Calm1 – Calmodulin-1 in Rattus norvegicus [P0DP29]

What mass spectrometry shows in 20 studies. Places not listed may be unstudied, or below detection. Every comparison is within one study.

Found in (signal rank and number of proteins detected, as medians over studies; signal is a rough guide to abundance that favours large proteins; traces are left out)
  PC12 cells: no. 11 of 3900 (1 study)
  Sertoli cells: no. 28 of 4400 (1 study)
  visual cortex: no. 48 of 1900 (1 study)
  cardiac fibroblasts: no. 74 of 2800 (1 study)
  atrial cardiomyocytes: no. 93 of 4400 (1 study)
  bronchoalveolar lavage fluid: no. 47 of 1100 (1 study)
  neurointermediate lobe of pituitary: no. 120 of 7000 (1 study)
  prostate: no. 140 of 3900 (1 study)
  primitive heart tube: no. 200 of 7100 (1 study)
  ovary: no. 120 of 2400 (1 study)
  heart primordium: no. 310 of 7200 (1 study)
  lung: no. 320 of 5100 (1 study)
  periodontal ligament: no. 120 of 600 (1 study)
  skeletal muscle: no. 300 of 3400 (1 study)
  cardiomyocytes: no. 350 of 3000 (3 studies, 170 to 680)
  spermatocytes: no. 770 of 4300 (1 study)
  spermatids: no. 780 of 4200 (1 study)
  cardiomyocyte-neuron co-culture: no. 1000 of 2500 (1 study)
  INS-1E cells: no. 1400 of 2500 (1 study)

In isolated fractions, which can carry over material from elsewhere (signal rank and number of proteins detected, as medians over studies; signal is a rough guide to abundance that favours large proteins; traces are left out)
  spermatids, manchette: no. 27 of 1700 (1 study)
  juxtamedullary renal cortex, depleted of abundant proteins: no. 180 of 1500 (1 study)
  outer renal cortex, depleted of abundant proteins: no. 200 of 1500 (1 study)

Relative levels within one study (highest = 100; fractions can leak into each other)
  testis 100, skeletal muscle 56, lung 43, kidney 25

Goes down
  rat INS-1E insulinoma cells | palmitate 0.4 mM (4 h) vs untreated | 1.9-fold (n=2)

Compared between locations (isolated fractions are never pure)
  Rattus norvegicus brain | synaptic vesicle fraction vs synaptosome fraction | 9.8-fold lower (n=3)
  Rattus norvegicus | cardiac fibroblasts vs cardiomyocytes | 1.8-fold higher (n=3)
  Rattus norvegicus | lung vs kidney | 1.5-fold higher (n=4)
  Rattus norvegicus | leg muscle vs kidney | 2.2-fold higher (n=4)
  Rattus norvegicus | testis vs kidney | 4-fold higher (n=4)